**Zinc finger protein 358 (ZNF358), Homo sapiens [Q9NW07]**

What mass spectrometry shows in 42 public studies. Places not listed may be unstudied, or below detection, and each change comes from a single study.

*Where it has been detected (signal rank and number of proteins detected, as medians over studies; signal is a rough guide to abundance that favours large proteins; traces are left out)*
* peripheral blood AML blasts [rank 1900 of 5500 (1 study)]
* telencephalic organoids [rank 2100 of 5900 (1 study)]
* neurons [rank 2700 of 5800 (1 study)]
* induced hepatocytes [rank 2900 of 5900 (1 study)]
* double-positive cells [rank 3000 of 5800 (1 study)]
* cerebral organoids [rank 3100 of 6100 (1 study)]
* D283 Med cells [rank 4000 of 9600 (1 study)]
* iPSC-derived retinal pigment epithelium [rank 3800 of 7600 (1 study)]
* Merkel cell carcinoma xenograft tumor (Homo sapiens with Mus musculus) [rank 4900 of 11000 (1 study)]
* induced neurons [rank 4300 of 8100 (2 studies, 3500 to 5200)]
* neural progenitor cells [rank 4100 of 6700 (2 studies, 3300 to 4800)]
* HEK293 cells [rank 5100 of 9500 (2 studies, 4700 to 5600)]
* iPSC-derived dopaminergic neurons [rank 5000 of 8800 (1 study)]
* iPSC-derived neuronal cells [rank 4800 of 7600 (1 study)]
* hESC-derived organoids [rank 4800 of 7200 (1 study)]
* iPSC-derived cardiomyocytes [rank 6200 of 11000 (1 study)]
* induced pluripotent stem cells [rank 5300 of 8000 (4 studies, 2400 to 6000)]
* SK-N-BE(2) cells [rank 5200 of 7600 (1 study)]
* embryoid bodies [rank 5800 of 8900 (1 study)]
* medulloblastoma [rank 5600 of 8200 (1 study)]
* medulloblastoma tumor [rank 5700 of 8300 (1 study)]
* embryonic stem cells [rank 6200 of 8900 (1 study)]
* Huh7 cells [rank 7500 of 11000 (1 study)]

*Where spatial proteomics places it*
* high-density nucleosol, including ribosome [HCC827 cells, NCI-H322 cells, U251 cells]
* nucleus [NCI-H1975 cells, HEK293 cells]

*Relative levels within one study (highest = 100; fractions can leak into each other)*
* HCC1187 cells 100, HCC1569 cells 52, BT-549 cells 44, HCC1937 cells 35, down to LCC2 cells 25
* MHH-CALL-2 cells 100, LC4-1 cells 98, RCH-ACV cells 97, MOLT-14 cells 95, down to MOLT-16 cells 23

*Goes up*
* human HEK293T cells; cysteine-free medium vs complete medium (24 h): 2.4× (n=4)
* H9 human embryonic stem cells differentiating into induced neurons by NGN2 induction; day 8 vs day 0 of neuronal differentiation: 2.4× (n=2)
* H9 human embryonic stem cells differentiating into induced neurons by NGN2 induction; day 10 vs day 0 of neuronal differentiation: 4.3× (n=2)
* human iPSC-derived cells carrying doxycycline-inducible NGN2, cultured feeder-free; day 7 of neuronal induction vs undifferentiated iPSCs: 4.1× (n=3)
* human iPSC-derived cells carrying doxycycline-inducible NGN2, cultured feeder-free; day 14 of neuronal induction vs undifferentiated iPSCs: 4.8× (n=3)
* human induced pluripotent stem cells 201B7 vs human dermal fibroblasts HDF1388 in culture; iPSC 201B7 vs parental dermal fibroblasts: 7.4× (n=3)
* human LX2 hepatic stellate cells; A-83-01 vs no inhibitor, both with TGFb: 1.5× (n=3)
* human ReNcell neural stem cells differentiated into neurons; day 3 vs day 0 of neuronal induction, 2D culture: 1.6× (n=2)
* human SH-SY5Y neuroblastoma cells; differentiated vs undifferentiated, wild type: 3.7× (n=3)
* human SU-DHL-6 diffuse large B cell lymphoma cells; EZH2 inhibitor vs DMSO: 1.8× (n=4)
* human SU-DHL-6 diffuse large B cell lymphoma cells; DOT1L inhibitor plus EZH2 inhibitor vs DMSO: 2× (n=4)

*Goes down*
* human HEK293T cells; chronic heat stress 39 °C for 4 days vs 37 °C, Hsp90β knockout: 2.3× (n=3)
* human HEK293T cells; MG132 vs DMSO in complete medium: 1.9× (n=4)
* human HEK293T cells; MLN4924 vs DMSO in complete medium: 1.5× (n=4)
* H9 human embryonic stem cells differentiating into induced neurons by NGN2 induction; day 1 vs day 0 of neuronal differentiation: 7.9× (n=2)
* H9 human embryonic stem cells differentiating into induced neurons by NGN2 induction; day 6 vs day 0 of neuronal differentiation: 9.7× (n=2)
* H9 human embryonic stem cells differentiating into induced neurons by NGN2 induction; day 12 vs day 0 of neuronal differentiation: 3.4× (n=2)
* human iPSC-derived cardiomyocytes; day 60 vs day 5 of maturation, cTnC D65A mutant: 14× (n=3)
* human MDA-MB-231 breast cancer cells; WEHI-092 (6 h) vs DMSO: 2× (n=5)
* human ReNcell neural stem cells differentiated into neurons; day 18 vs day 0 of neuronal induction, 3D culture: 1.7× (n=2)

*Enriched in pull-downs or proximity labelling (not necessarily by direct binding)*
* anti-HA pull-downs from human HEK293 cells; CPOX-HA pull-down vs mock: quantified only in CPOX-HA (n=4)
* anti-FLAG pull-downs from human HEK293T cells; Flag-YTHDC1 pull-down vs empty vector pull-down: quantified only in YTHDC1 WT (n=3)

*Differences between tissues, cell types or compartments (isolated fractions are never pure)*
* Homo sapiens; hSYN1::dTomato+ neurons vs SOX2::EGFP+ progenitors at day 40: 1.4× higher (n=3)

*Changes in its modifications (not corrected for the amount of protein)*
* S146 phosphorylation (Q9NW07): human BT-474 cells; 10% serum (10 min) vs untreated: 5.8× lower (n=4)
* S146 phosphorylation (Q9NW07): human cardiac myocytes (HCM) in culture; 10% serum (10 min) vs untreated: 16× lower (n=4)
* S146 phosphorylation (Q9NW07): human ML-1 cells; 10% serum (10 min) vs untreated: 2.1× lower (n=4)
* S453 phosphorylation (Q9NW07): human cardiac myocytes (HCM) in culture; 10% serum (10 min) vs untreated: 1.8× lower (n=4)
* S487 phosphorylation (Q9NW07): human DLD-1 cells; 10% serum (10 min) vs untreated: 9.6× higher (n=4)
* S487 phosphorylation (Q9NW07): human NCI-H358 lung cancer cells; MRTX1257 (24 h) vs DMSO: 1.4× higher (n=4)
* S487 phosphorylation (Q9NW07): human RPE1 epithelial cells; DYRK1B-SFB overexpression (doxycycline, 36 h) vs DYRK1B control line: 1.3× higher (n=2)
* S487 phosphorylation (Q9NW07): human RPE-1 retinal pigment epithelial cells; DYRK1A(WT)-SFB overexpression vs parental: 1.6× lower (n=4)
* S553 phosphorylation (Q9NW07): human RPE-1 retinal pigment epithelial cells; DYRK1A(WT)-SFB overexpression vs parental: 1.9× lower (n=4)
* T489 phosphorylation (Q9NW07): human RPE1 epithelial cells; DYRK1B-SFB overexpression (doxycycline, 36 h) vs DYRK1B control line: 2.2× lower (n=2)
* T489 phosphorylation (Q9NW07): human pluripotent stem cells differentiating into cerebral organoids; 4 days vs 0 min of differentiation: 1.3× higher (n=4)